Uncharacterized protein (A0A287E9D1), Hordeum vulgare

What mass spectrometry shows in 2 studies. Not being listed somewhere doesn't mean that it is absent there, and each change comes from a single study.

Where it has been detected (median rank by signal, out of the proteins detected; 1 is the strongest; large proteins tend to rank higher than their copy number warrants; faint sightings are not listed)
root; #340 of 1900 (1 study)
root tip; #670 of 3900 (1 study)
shoot; #660 of 1800 (1 study)

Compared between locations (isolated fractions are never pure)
Hordeum vulgare | shoot vs root, untreated | 1.8-fold lower (n=3)